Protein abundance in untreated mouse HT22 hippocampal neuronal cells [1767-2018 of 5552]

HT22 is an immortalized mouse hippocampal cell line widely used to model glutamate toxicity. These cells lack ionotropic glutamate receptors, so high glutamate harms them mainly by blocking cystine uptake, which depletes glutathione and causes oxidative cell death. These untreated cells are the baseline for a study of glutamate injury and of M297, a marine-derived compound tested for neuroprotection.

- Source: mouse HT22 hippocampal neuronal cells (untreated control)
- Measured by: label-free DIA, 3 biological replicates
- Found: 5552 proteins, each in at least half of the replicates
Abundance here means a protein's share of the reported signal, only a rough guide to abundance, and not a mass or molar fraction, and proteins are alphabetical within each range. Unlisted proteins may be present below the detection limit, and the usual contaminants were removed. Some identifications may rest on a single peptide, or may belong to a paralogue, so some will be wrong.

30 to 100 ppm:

- Abcb11
- Abcf3
- Abhd16a
- Acad8
- Acin1
- Acot2
- Acox1
- Adgrl2
- Adh7
- Adpgk
- Afdn
- Afg3l1
- Aga
- Agk
- Agpat1
- Alg10b
- Amacr
- Arl3
- Arpc3
- Atp12a
- Atp6v0c
- Atp6v1g1
- Atp6v1h
- Bag2
- Bag3
- Bcat1
- Bckdha
- Bckdhb
- Bcl2l13
- Bles03
- Bsn
- Btf3
- Cbx5
- Ccdc22
- Ccna2
- Ccs
- Cd82
- Cdc42ep1
- Cdc5l
- Cdipt
- Cdk6
- Ces2e
- Chchd2
- Chmp3
- Chmp4b
- Ckap5
- Cnbp
- Col8a1
- Copg2
- Coro1c
- Cpsf2
- Cr1l
- Cst3
- Ctr9
- Cul3
- Cyp39a1
- Dag1
- Dcps
- Dctn3
- Ddx18
- Ddx42
- Dennd10
- Dguok
- Dhcr24
- Dhrs7
- Dnajb1
- Drg1
- Dync1i2
- Dync1li2
- Echdc1
- Eif2ak2
- Eif2ak3
- Eif2b5
- Eif4e
- Elac2
- Elp1
- Emilin1
- Eml3
- Exosc10
- Faf2
- Fkbp5
- Flii
- Fmr1
- FRRS1
- Gdpd1
- Gna11
- Gna13
- Gnb1
- Gnl1
- Gpt2
- Grsf1
- Gtf2i
- Gys1
- Hdac6
- Hmgcs1
- Hs1bp3
- Hsd17b8
- Hsdl1
- Ifi205a
- Impa2
- Itpr2
- Jak1
- Klc4
- Klhl22
- Lactb2
- Lancl2
- Lclat1
- Lgmn
- Llgl1
- Lmf2
- Lrrc47
- Lsm6
- Man1a2
- Map1a
- Marchf5
- Mcat
- Mcu
- Mdp1
- Mios
- Mms19
- Mpdz
- Mrpl15
- Mrpl21
- Mrpl30
- Mrpl40
- Mrpl41
- Mrpl44
- Mrpl58
- Mrps14
- Mrps23
- Msto1
- Mtatp8
- Mtco1
- Mtrex
- Mx1
- Myo6
- Naalad2
- Nbea
- Ndufaf1
- Nfu1
- Niban2
- Noc2l
- Nradd
- Nup160
- Nup62
- Nxn
- Oga
- Ogt
- Ormdl3
- Osgep
- Oxr1
- Pafah1b3
- Palm
- Pcmt1
- Pdcd4
- Pdpr
- Pex14
- Picalm
- Pkn1
- Plac8
- Plekhd1
- Plin2
- Plpbp
- Poglut1
- Poglut3
- Pola2
- Pold1
- Poldip2
- Polr2c
- Ppif
- Ppp1r12a
- Prim1
- Prkaca
- Prkar2a
- Prpf31
- Psmb10
- Psmd9
- Ptbp2
- Ptpa
- Pura
- Pxdn
- Pycr3
- Raly
- Rap1a
- Rap2a
- Rap2c
- Raver1
- Rbms1
- Rcn1
- Rfx1
- Rheb
- Rhoc
- Rnps1
- Rock1
- Rock2
- Rp2
- Rrm1
- Rwdd1
- Safb
- Sarnp
- Sbds
- Scfd1
- Sec61a1
- Sec62
- Sel1l
- Sephs1
- Sf3a3
- Sgta
- Slc25a51
- Slit2
- Smad3
- Snx18
- Snx2
- Sparc
- Srd5a3
- Srrt
- Srsf9
- Sts
- Stt3b
- Stxbp1
- Sugt1
- Sumo1
- Sympk
- Tapbpl
- Tars2
- Tex10
- Thop1
- Tmem176a
- Tmem205
- Tmem33
- Tnpo3
- Tomm6
- Tpbg
- Tsen34
- Tsr1
- Tubg1
- Twsg1
- Txnl4a
- Ube2e3
- Ube3a
- Ube3c
- Ubl4a
- Ubxn4
- Ufc1
- Ufl1
- Urod
- Vps52
- Washc5
- Wdr5
- Wdr77
- Wls
- Zmym4